== NCU03922 (Hydroxymethylglutaryl-CoA synthase) in Neurospora crassa [Q1K5Z3] ==

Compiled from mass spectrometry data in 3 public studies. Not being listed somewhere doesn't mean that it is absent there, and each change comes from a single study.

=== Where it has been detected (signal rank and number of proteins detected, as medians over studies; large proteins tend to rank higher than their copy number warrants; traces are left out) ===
- cultured cells [no. 210 of 3200 (2 studies, 180 to 240)]
- mycelium [no. 420 of 3600 (1 study)]
- conidia [no. 1500 of 3600 (1 study)]